Sus scrofa VIM (Vimentin)

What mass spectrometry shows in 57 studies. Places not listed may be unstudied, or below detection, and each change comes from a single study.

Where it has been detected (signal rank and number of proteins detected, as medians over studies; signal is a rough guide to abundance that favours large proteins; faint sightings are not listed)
  muscle satellite cells	rank 1 of 2700 (1 study)
  WSL cells	rank 2 of 3300 (2 studies, 1 to 2)
  airway leukocytes	rank 2 of 2400 (1 study)
  endometrium	rank 3 of 5100 (1 study)
  artery	rank 3 of 2100 (1 study)
  peripheral blood mononuclear cells	rank 4 of 2800 (1 study)
  glomerulus	rank 3 of 1400 (1 study)
  breast	rank 4 of 2200 (1 study)
  longissimus dorsi muscle	rank 8 of 5100 (1 study)
  monocyte-derived macrophages (Sus scrofa with African swine fever virus)	rank 2 of 270 (1 study)
  lung lower lobe	rank 7 of 3200 (1 study)
  monocyte-derived macrophages (Sus scrofa with Suid alphaherpesvirus 1)	rank 2 of 200 (1 study)
  monocyte-derived macrophages	rank 2 of 170 (1 study)
  granulosa cells	rank 10 of 3700 (2 studies, 3 to 16)
  lung upper lobe	rank 9 of 2900 (1 study)
  pancreatic ductal organoids	rank 16 of 8300 (1 study)
  lung	rank 12 of 4200 (2 studies, 5 to 20)
  small intestine submucosa	rank 7 of 1300 (1 study)
  right atrium	rank 17 of 5200 (1 study)
  maxillary alveolar bone	rank 5 of 430 (1 study)
  mandibular alveolar bone	rank 5 of 400 (1 study)
  Sertoli cells	rank 2 of 59 (1 study)
  vocal fold	rank 14 of 1600 (1 study)
  lung	rank 19 of 2800 (2 studies, 4 to 34)
  left atrium	rank 31 of 5200 (1 study)
  caudate nucleus	rank 32 of 5100 (1 study)
  retina	rank 16 of 610 (3 studies, 15 to 34)
  right ventricle	rank 53 of 5000 (1 study)
  left ventricle	rank 57 of 5000 (1 study)
  jejunum (Sus scrofa domesticus with Porcine epidemic diarrhea virus)	rank 34 of 1300 (1 study)
  adenohypophysis	rank 51 of 2600 (1 study)
  jejunum	rank 38 of 1300 (1 study)
  skeletal muscle (thigh)	rank 46 of 1700 (1 study)
  kidney	rank 66 of 3300 (1 study)
  anterior pituitary cells	rank 93 of 6400 (1 study)
  cecum	rank 71 of 3500 (1 study)
  skeletal muscle (upper arm)	rank 48 of 1600 (1 study)
  cerebral cortex	rank 93 of 4600 (1 study)
  proximal colon	rank 83 of 3500 (1 study)
  skeletal muscle	rank 64 of 1800 (4 studies, 46 to 140)
  articular cartilage	rank 35 of 520 (1 study)
  duodenum	rank 94 of 3500 (1 study)
  distal colon	rank 100 of 3200 (1 study)
  heart	rank 81 of 1700 (3 studies, 44 to 140)
  stomach fundus	rank 110 of 2400 (1 study)
  pancreas	rank 180 of 6500 (2 studies, 120 to 250)
  oocytes	rank 96 of 1700 (1 study)
  biceps femoris muscle	rank 75 of 910 (1 study)
  heart left ventricle	rank 120 of 2400 (2 studies, 94 to 150)
  heart	rank 95 of 1400 (1 study)
  stomach pylorus	rank 160 of 3000 (1 study)
  triceps brachii muscle	rank 97 of 950 (1 study)
  fermented sausage (Sus scrofa with Lactococcus lactis)	rank 140 of 1900 (1 study)
  skeletal muscle	rank 110 of 780 (1 study)
  cartilage	rank 29 of 54 (1 study)
  liver	rank 280 of 3700 (2 studies, 280 to 290)
  pituitary gland	rank 400 of 6400 (1 study)
  liver	rank 210 of 1500 (1 study)
  ileum	rank 380 of 3300 (1 study)
  IPEC-J2 cells (Sus scrofa with Salmonella enterica)	rank 360 of 2100 (1 study)
  cerebrospinal fluid	rank 310 of 740 (1 study)
  jejunum	rank 730 of 3500 (1 study)
  IPEC-J2 cells	rank 600 of 2000 (1 study)
  blood plasma	rank 430 of 1000 (1 study)
  sperm	rank 870 of 1800 (1 study)

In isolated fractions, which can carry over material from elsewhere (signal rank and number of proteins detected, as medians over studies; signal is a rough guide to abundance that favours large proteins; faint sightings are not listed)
  artery, decellularized extracellular matrix	rank 12 of 2400 (1 study)
  breast, decellularized extracellular matrix	rank 26 of 1300 (1 study)
  small intestine, extracellular matrix	rank 36 of 700 (1 study)
  stomach, extracellular matrix	rank 51 of 560 (1 study)
  stomach, decellularized extracellular matrix	rank 42 of 310 (1 study)
  small intestine, decellularized extracellular matrix	rank 50 of 320 (1 study)
  liver, microsomes	rank 50 of 240 (1 study)
  seminal plasma, extracellular vesicles	rank 190 of 1200 (1 study)
  liver, microsomes	rank 330 of 1600 (1 study)
  kidney, cytosol	rank 420 of 1600 (1 study)

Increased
  adenohypophysis of 6-month-old pigs | GHR knockout vs wild type | 2.7× (n=4)
  backfat of Ningxiang barrow pigs | 240 days vs 60 days of age | 1.4× (n=3)
  backfat of Ningxiang barrow pigs | 360 days vs 60 days of age | 1.4× (n=3)
  blood plasma of female Yorkshire pigs depleted of abundant proteins, 36 h into the experiment | abdominal sepsis with early APRV vs sham laparotomy | 2.5× (n=4)
  skeletal muscle of domestic pigs | DMD exon 52 deletion vs wild type, younger than 1 week | 2.6× (n=4)
  skeletal muscle of domestic pigs | DMD exon 52 deletion vs wild type, 4 months old | 3.6× (n=4)
  skeletal muscle of domestic pigs | DMD exon 52 deletion vs wild type, older than 6 months | 6.3× (n=2)
  skeletal muscle (tibialis cranialis) of 3.5-month-old pigs | Duchenne muscular dystrophy model (DMD exon 52 deletion) vs wild type | 2.3× (n=3)

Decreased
  longissimus dorsi muscle of large-body Lijiang pigs | 6 months vs 0 months old, large-body Lijiang pigs | 2× (n=3)
  longissimus dorsi muscle of small-body Lijiang pigs | 6 months vs 0 months old, small-body Lijiang pigs | 2.4× (n=3)

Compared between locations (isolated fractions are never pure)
  gastrointestinal mucus of adult pig | jejunum vs proximal colon | 1.6× lower (n=3)